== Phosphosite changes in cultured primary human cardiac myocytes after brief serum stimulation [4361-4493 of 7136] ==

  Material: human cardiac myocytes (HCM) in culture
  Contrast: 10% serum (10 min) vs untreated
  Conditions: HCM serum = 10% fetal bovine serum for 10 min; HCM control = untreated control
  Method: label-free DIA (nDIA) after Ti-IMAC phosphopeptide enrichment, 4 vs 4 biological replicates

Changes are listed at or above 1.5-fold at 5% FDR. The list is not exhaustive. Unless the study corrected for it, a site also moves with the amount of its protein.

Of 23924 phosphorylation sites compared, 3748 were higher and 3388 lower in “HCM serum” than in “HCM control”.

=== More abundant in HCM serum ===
TLN1 Y436 (Talin-1) [Q9Y490]: 2.6×, 4/4 agree, q=0.0004; YBX1 S209 (Y-box-binding protein 1) [P67809]: 2.6×, 4/4 agree, q=0.0009; NCOA6 S1481 (Nuclear receptor coactivator 6) [Q14686]: 2.6×, 4/4 agree, q=7e-05; TACC3 T590 (Transforming acidic coiled-coil-containing protein 3) [Q9Y6A5]: 2.6×, 4/4 agree, q=0.001; CDK14 S95 (Cyclin-dependent kinase 14) [O94921]: 2.6×, 4/4 agree, q=4e-05; MPRIP S362 (Myosin phosphatase Rho-interacting protein) [Q6WCQ1]: 2.6×, 4/4 agree, q=0.0007; DCP1A S319 (mRNA-decapping enzyme 1A) [Q9NPI6]: 2.6×, 4/4 agree, q=0.001; NUP214 T533 (Nuclear pore complex protein Nup214) [P35658]: 2.6×, 4/4 agree, q=0.005; GCN1 S1491 (Stalled ribosome sensor GCN1) [Q92616]: 2.6×, 4/4 agree, q=0.04; ARFGAP1 T189 (ADP-ribosylation factor GTPase-activating protein 1) [Q8N6T3]: 2.6×, 4/4 agree, q=5e-05; PRKD3 S44 (Serine/threonine-protein kinase D3) [O94806]: 2.6×, 4/4 agree, q=0.0007; TRIO S2631 (Triple functional domain protein) [O75962]: 2.6×, 4/4 agree, q=0.0001; DLC1 S544 (Rho GTPase-activating protein 7) [Q96QB1]: 2.6×, 4/4 agree, q=0.007; AKAP13 S1507 (A-kinase anchor protein 13) [Q12802]: 2.6×, 4/4 agree, q=8e-05; SMARCAL1 S151 (SWI/SNF-related matrix-associated actin-dependent regulator of chromatin subfamily A-like protein 1) [Q9NZC9]: 2.6×, 4/4 agree, q=8e-05; CIC S1630 (Protein capicua homolog) [Q96RK0]: 2.6×, 4/4 agree, q=6e-05; SOS1 S1134 (Son of sevenless homolog 1) [Q07889]: 2.6×, 4/4 agree, q=3e-05; FLII Y737 (Protein flightless-1 homolog) [Q13045]: 2.6×, 4/4 agree, q=0.03; NRIP1 S807 (Nuclear receptor-interacting protein 1) [P48552]: 2.6×, 4/4 agree, q=9e-05; RPL13 S52 (Large ribosomal subunit protein eL13) [P26373]: 2.6×, 4/4 agree, q=0.03; NUP214 S1023 (Nuclear pore complex protein Nup214) [P35658]: 2.6×, 4/4 agree, q=1e-05; DOCK10 S1295 (Dedicator of cytokinesis protein 10) [Q96BY6]: 2.6×, 4/4 agree, q=9e-06; PXN S336 (Paxillin) [P49023]: 2.6×, 4/4 agree, q=0.007; HUWE1 S3662 (E3 ubiquitin-protein ligase HUWE1) [Q7Z6Z7]: 2.6×, 4/4 agree, q=0.03.
UVRAG S571 (UV radiation resistance-associated gene protein) [Q9P2Y5]: 2.6×, 4/4 agree, q=0.0001; USP20 S333 (Ubiquitin carboxyl-terminal hydrolase 20) [Q9Y2K6]: 2.6×, 4/4 agree, q=0.003; MRTFA S156 (Myocardin-related transcription factor A) [Q969V6]: 2.6×, 4/4 agree, q=8e-06; HBS1L S67 (HBS1-like protein) [Q9Y450]: 2.6×, 4/4 agree, q=2e-05; PRKD2 S375 (Serine/threonine-protein kinase D2) [Q9BZL6]: 2.6×, 4/4 agree, q=0.0001; SEC16A S1389 (Protein transport protein Sec16A) [O15027]: 2.6×, 4/4 agree, q=0.008; GLI1 S640 (Zinc finger protein GLI1) [P08151]: 2.6×, 4/4 agree, q=0.01; CUEDC2 S110 (CUE domain-containing protein 2) [Q9H467]: 2.6×, 4/4 agree, q=5e-05; PRKCI S19 (Protein kinase C iota type) [P41743]: 2.6×, 4/4 agree, q=0.03; SNTB2 S222 (Beta-2-syntrophin) [Q13425]: 2.6×, 4/4 agree, q=3e-06; DOCK7 S964 (Dedicator of cytokinesis protein 7) [Q96N67]: 2.6×, 4/4 agree, q=0.02; EPB41L1 S544 (Band 4.1-like protein 1) [Q9H4G0]: 2.6×, 4/4 agree, q=0.01; PSMB10 S229 (Proteasome subunit beta type-10) [P40306]: 2.6×, 4/4 agree, q=0.05; HDGFL2 S454 (Hepatoma-derived growth factor-related protein 2) [Q7Z4V5]: 2.6×, 4/4 agree, q=0.0002; PTPN12 T693 (Tyrosine-protein phosphatase non-receptor type 12) [Q05209]: 2.6×, 4/4 agree, q=0.007; POLR1G S136 (DNA-directed RNA polymerase I subunit RPA34) [O15446]: 2.6×, 4/4 agree, q=0.0004; PPP1R12C S509 (Protein phosphatase 1 regulatory subunit 12C) [Q9BZL4]: 2.6×, 4/4 agree, q=2e-05; RAI14 S300 (Ankycorbin) [Q9P0K7]: 2.6×, 4/4 agree, q=0.0002; PDGFRA Y849 (Platelet-derived growth factor receptor alpha) [P16234]: 2.6×, 4/4 agree, q=0.0004; ZFC3H1 S1046 (Zinc finger C3H1 domain-containing protein) [O60293]: 2.6×, 4/4 agree, q=0.0001; ZMYM4 T217 (Zinc finger MYM-type protein 4) [Q5VZL5]: 2.6×, 4/4 agree, q=0.0004; TMEM131 S1619 (Transmembrane protein 131) [Q92545]: 2.6×, 4/4 agree, q=0.01; IQCJ-SCHIP1 S406 (IQCJ-SCHIP1 readthrough transcript protein) [B3KU38]: 2.6×, 4/4 agree, q=6e-05; PDLIM4 S135 (PDZ and LIM domain protein 4) [P50479]: 2.6×, 4/4 agree, q=0.004.
PHF20L1 S313 (PHD finger protein 20-like protein 1) [A8MW92]: 2.6×, 4/4 agree, q=0.04; DLGAP1 S412 (Disks large-associated protein 1) [O14490]: 2.6×, 4/4 agree, q=0.004; AKT3 S476 (RAC-gamma serine/threonine-protein kinase) [Q9Y243]: 2.6×, 4/4 agree, q=0.04; CNNM4 S764 (Metal transporter CNNM4) [Q6P4Q7]: 2.6×, 4/4 agree, q=0.03; UBA1 S816 (Ubiquitin-like modifier-activating enzyme 1) [P22314]: 2.6×, 4/4 agree, q=0.003; LMO7 T858 (LIM domain only protein 7) [Q8WWI1]: 2.6×, 4/4 agree, q=0.0001; PHACTR4 S590 (Phosphatase and actin regulator 4) [Q8IZ21]: 2.6×, 4/4 agree, q=5e-05; SERBP1 S330 (SERPINE1 mRNA-binding protein 1) [Q8NC51]: 2.6×, 4/4 agree, q=2e-05; BBC3 S221 (Bcl-2-binding component 3, isoforms 3/4) [Q96PG8]: 2.6×, 4/4 agree, q=0.0001; EIF4B S518 (Eukaryotic translation initiation factor 4B) [P23588]: 2.6×, 4/4 agree, q=0.0001; PEX14 S232 (Peroxisomal membrane protein PEX14) [O75381]: 2.6×, 4/4 agree, q=0.02; GLI3 Y168 (Transcriptional activator GLI3) [P10071]: 2.6×, 4/4 agree, q=0.01; MAP4 S825 (Microtubule-associated protein 4) [P27816]: 2.6×, 4/4 agree, q=0.02; ATRX S703 (Transcriptional regulator ATRX) [P46100]: 2.6×, 4/4 agree, q=0.004; PRKAA1 T382 (5'-AMP-activated protein kinase catalytic subunit alpha-1) [Q13131]: 2.6×, 4/4 agree, q=0.001; PUF60 S112 (Poly(U)-binding-splicing factor PUF60) [Q9UHX1]: 2.5×, 4/4 agree, q=0.006; PHIP S1315 (PH-interacting protein) [Q8WWQ0]: 2.5×, 4/4 agree, q=1e-05; KIAA0930 S279 (Uncharacterized protein KIAA0930) [Q6ICG6]: 2.5×, 4/4 agree, q=0.04; RPS6KB1 S447 (Ribosomal protein S6 kinase beta-1) [P23443]: 2.5×, 4/4 agree, q=0.001.

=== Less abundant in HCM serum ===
CDR2L T154 (Cerebellar degeneration-related protein 2-like) [Q86X02]: 2.3×, 4/4 agree, q=0.02; NHSL1 S1167 (NHS-like protein 1) [Q5SYE7]: 2.3×, 4/4 agree, q=0.006; RUSC2 S559 (AP-4 complex accessory subunit RUSC2) [Q8N2Y8]: 2.3×, 4/4 agree, q=0.005; TBX2 S653 and/or S657 (T-box transcription factor TBX2) [Q13207]: 2.2×, 4/4 agree, q=2e-05; ABLIM3 S585 (Actin-binding LIM protein 3) [O94929]: 2.2×, 4/4 agree, q=0.007; MAP1A S2256 (Microtubule-associated protein 1A) [P78559]: 2.2×, 4/4 agree, q=0.001; FHIP1B S859 (FHF complex subunit HOOK-interacting protein 1B) [Q8N612]: 2.2×, 4/4 agree, q=0.02; EPB41L3 S88 (Band 4.1-like protein 3) [Q9Y2J2]: 2.2×, 4/4 agree, q=0.001; PTGES3 S44 (Prostaglandin E synthase 3) [Q15185]: 2.2×, 4/4 agree, q=0.01; ARHGAP31 S387 (Rho GTPase-activating protein 31) [Q2M1Z3]: 2.2×, 4/4 agree, q=0.03; LUZP1 S423 (Leucine zipper protein 1) [Q86V48]: 2.2×, 4/4 agree, q=0.0002; LGALS1 S39 (Galectin-1) [P09382]: 2.2×, 4/4 agree, q=0.03; ETV1 S94 (ETS translocation variant 1) [P50549]: 2.2×, 4/4 agree, q=0.01; DST S2116 (Dystonin) [Q03001]: 2.2×, 4/4 agree, q=0.001; PPP3CB S478 (Serine/threonine-protein phosphatase 2B catalytic subunit beta isoform) [P16298]: 2.2×, 4/4 agree, q=0.0006; SHB S211 (SH2 domain-containing adapter protein B) [Q15464]: 2.2×, 4/4 agree, q=0.0009; SEPTIN9 S203 (Septin-9) [Q9UHD8]: 2.2×, 4/4 agree, q=6e-06; ATXN2 T580 (Ataxin-2) [Q99700]: 2.2×, 4/4 agree, q=0.003; CCNY S100 (Cyclin-Y) [Q8ND76]: 2.2×, 4/4 agree, q=0.001; WDR1 S473 (WD repeat-containing protein 1) [O75083]: 2.2×, 4/4 agree, q=0.03; MAP1A S2252 (Microtubule-associated protein 1A) [P78559]: 2.2×, 4/4 agree, q=0.001; CEP170 S861 (Centrosomal protein of 170 kDa) [Q5SW79]: 2.2×, 4/4 agree, q=0.001; PRICKLE2 S740 (Prickle-like protein 2) [Q7Z3G6]: 2.2×, 4/4 agree, q=0.003; TNRC6A S1209 (Trinucleotide repeat-containing gene 6A protein) [Q8NDV7]: 2.2×, 4/4 agree, q=0.03; WDR44 T219 (WD repeat-containing protein 44) [Q5JSH3]: 2.2×, 4/4 agree, q=0.002; SNX18 S199 (Sorting nexin-18) [Q96RF0]: 2.2×, 4/4 agree, q=0.03; METTL16 S329 (RNA N(6)-adenosine-methyltransferase METTL16) [Q86W50]: 2.2×, 4/4 agree, q=0.0002; PRAG1 S740 (Inactive tyrosine-protein kinase PRAG1) [Q86YV5]: 2.2×, 4/4 agree, q=0.007; CNNM4 S728 (Metal transporter CNNM4) [Q6P4Q7]: 2.2×, 4/4 agree, q=0.02.
BRSK1 S413 (Serine/threonine-protein kinase BRSK1) [Q8TDC3]: 2.2×, 4/4 agree, q=0.009; PCBP1 S173 (Poly(rC)-binding protein 1) [Q15365]: 2.2×, 4/4 agree, q=3e-05; MN1 S954 (Transcriptional activator MN1) [Q10571]: 2.2×, 4/4 agree, q=0.05; RBM10 S845 (RNA-binding protein 10) [P98175]: 2.2×, 4/4 agree, q=0.0002; NCKAP5L S1194 (Nck-associated protein 5-like) [Q9HCH0]: 2.2×, 4/4 agree, q=0.02; SPICE1 S760 (Spindle and centriole-associated protein 1) [Q8N0Z3]: 2.2×, 4/4 agree, q=0.003; CAMSAP1 S1427 (Calmodulin-regulated spectrin-associated protein 1) [Q5T5Y3]: 2.2×, 4/4 agree, q=0.0002; BAIAP2L1 S414 (BAR/IMD domain-containing adapter protein 2-like 1) [Q9UHR4]: 2.2×, 4/4 agree, q=0.003; AHNAK2 S2835 (Protein AHNAK2) [Q8IVF2]: 2.2×, 4/4 agree, q=0.05; CTNND1 S857 (Catenin delta-1) [O60716]: 2.2×, 4/4 agree, q=0.0007; PML S527 (Protein PML) [P29590]: 2.2×, 4/4 agree, q=0.0002; BAIAP2L2 S465 (BAR/IMD domain-containing adapter protein 2-like 2) [Q6UXY1]: 2.2×, 4/4 agree, q=0.006; SIPA1L3 S401 (Signal-induced proliferation-associated 1-like protein 3) [O60292]: 2.2×, 4/4 agree, q=0.0002; UBN2 S13 (Ubinuclein-2) [Q6ZU65]: 2.2×, 4/4 agree, q=0.0006; DAB2IP S978 (Disabled homolog 2-interacting protein) [Q5VWQ8]: 2.2×, 4/4 agree, q=0.009; TEX2 S266 (Testis-expressed protein 2) [Q8IWB9]: 2.2×, 4/4 agree, q=0.001; CARD10 S549 (Caspase recruitment domain-containing protein 10) [Q9BWT7]: 2.2×, 4/4 agree, q=0.0004; HYCC1 S453 (Hyccin) [Q9BYI3]: 2.2×, 4/4 agree, q=0.02; DNAJB2 T299 (DnaJ homolog subfamily B member 2) [P25686]: 2.2×, 4/4 agree, q=0.02; ANKRD26 S15 (Ankyrin repeat domain-containing protein 26) [Q9UPS8]: 2.2×, 4/4 agree, q=0.04; NCOR2 S1341 (Nuclear receptor corepressor 2) [Q9Y618]: 2.2×, 4/4 agree, q=0.02; TAOK2 S656 (Serine/threonine-protein kinase TAO2) [Q9UL54]: 2.2×, 4/4 agree, q=0.007; DCLK1 S332 (Serine/threonine-protein kinase DCLK1) [O15075]: 2.2×, 4/4 agree, q=0.01; ITPRID2 S330 (Protein ITPRID2) [P28290]: 2.2×, 4/4 agree, q=0.002; CALD1 S643 (Caldesmon) [Q05682]: 2.2×, 4/4 agree, q=0.02; ATP11C S1116 (Phospholipid-transporting ATPase IG) [Q8NB49]: 2.2×, 4/4 agree, q=0.02; SYNPO S754 (Synaptopodin) [Q8N3V7]: 2.2×, 4/4 agree, q=0.005; WWC3 S294 (Protein WWC3) [Q9ULE0]: 2.2×, 4/4 agree, q=0.03; ACTN1 S362 (Alpha-actinin-1) [P12814]: 2.2×, 4/4 agree, q=0.02.
ZC3HAV1 T363 (Zinc finger CCCH-type antiviral protein 1) [Q7Z2W4]: 2.2×, 4/4 agree, q=0.02; CLASP2 S360 (CLIP-associating protein 2) [O75122]: 2.2×, 4/4 agree, q=0.002; LMO7 S1491 (LIM domain only protein 7) [Q8WWI1]: 2.2×, 4/4 agree, q=0.005; SPECC1L S385 (Cytospin-A) [Q69YQ0]: 2.2×, 4/4 agree, q=0.03; CARMIL2 T1203 (Capping protein, Arp2/3 and myosin-I linker protein 2) [Q6F5E8]: 2.2×, 4/4 agree, q=0.004; ILRUN S215 (Protein ILRUN) [Q9H6K1]: 2.2×, 4/4 agree, q=0.008; MIEF1 S94 (Mitochondrial dynamics protein MIEF1) [Q9NQG6]: 2.2×, 4/4 agree, q=8e-05; ARHGEF40 S931 (Rho guanine nucleotide exchange factor 40) [Q8TER5]: 2.2×, 4/4 agree, q=0.03.